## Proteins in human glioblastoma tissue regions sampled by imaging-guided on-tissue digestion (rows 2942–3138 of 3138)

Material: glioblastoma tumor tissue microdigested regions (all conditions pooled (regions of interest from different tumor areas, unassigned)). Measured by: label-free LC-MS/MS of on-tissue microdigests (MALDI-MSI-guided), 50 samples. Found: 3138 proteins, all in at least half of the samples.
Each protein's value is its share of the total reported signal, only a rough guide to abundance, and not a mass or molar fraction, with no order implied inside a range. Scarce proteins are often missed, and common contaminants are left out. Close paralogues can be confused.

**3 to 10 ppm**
ABCA8
ACOX3
ACY1
ADGRL1
ADGRL3
AGFG2
AGO3
AKR1C1
AKT1
AKT2
AMDHD2
ANKRD44
APC
ARHGAP18
ARHGAP45
ATG4B
BABAM2
BCS1L
BORCS6
BRSK2
C19orf25
C2orf88
C4A
C8B
CAMK1
CAND2
CFD
CHCHD6
CMTR1
COQ8A
CPN2
CTNNBL1
CUL4A
DHX38
DIRAS2
DNAAF5
DOCK1
DOCK2
ELP3
EPS8L2
ERAP2
F12
FAM171B
FCGRT
FGF2
FIBP
FXR2
FYB1
GALE
GIGYF2
GIPC1
GMPR2
GOLGA3
GON7
GOSR2
GRAMD2B
HAX1
HECTD3
HGH1
HSPA14
IDI1
IFI35
IFT140
IRS2
ITGB6
ITPRID2
KDM1A
KIDINS220
KLC4
KLKB1
L2HGDH
LACTB2
LAMA5
LBP
LEMD3
LIG3
LPCAT1
LRIG1
LRSAM1
LSM1
LSS
LYPLA2
LYSMD1
MAPK14
MCU
MLF2
MOCS3
MOSPD2
MRPL11
MRPL13
MRPL19
MRPL23
MRPL37
MRPL48
MRPL53
MRPS34
MTHFD1L
MTX1
MYH11
NAGLU
NCKIPSD
NDE1
NDUFAF4
NEK7
NEMF
NFU1
NHP2
NLGN3
NPL
NQO2
NRDC
NUP43
NUP58
NUP88
OGFRL1
OSBPL2
PACSIN3
PALS1
PAPOLA
PARP14
PARVB
PDP1
PELP1
PGP
PHLDA1
PHYHD1
PI4KB
PIGK
PIP5K1A
PLCG2
PLEK
PNKP
PNPLA8
POGZ
PPOX
PPP2R2D
PPP2R5B
PPP2R5C
PPP4R2
PRKAB2
PRXL2B
PSMG1
PTPRE
QTRT1
RALGAPB
RBM12B
RBM15
RFC2
RNF214
RPF2
RRAS
RRM1
RSF1
RUFY1
SAP30BP
SGSH
SH3BP2
SHMT1
SLAIN2
SLC12A9
SLC39A14
SMARCA2
SNX15
SP100
SPRYD4
SYK
TAOK2
TGFB1I1
THTPA
TMCO1
TMED2
TRAPPC1
TRIP10
TUBGCP2
TUSC2
U2SURP
UAP1
UBQLN4
USP11
WAS
WASHC3
WDR81
XPOT

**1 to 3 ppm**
ABHD6
AFAP1
AGPAT3
ALOX5AP
ANXA3
AQR
COL12A1
COL14A1
MAP3K7
METTL13
MROH1
MRPS25
OCIAD2
THOC2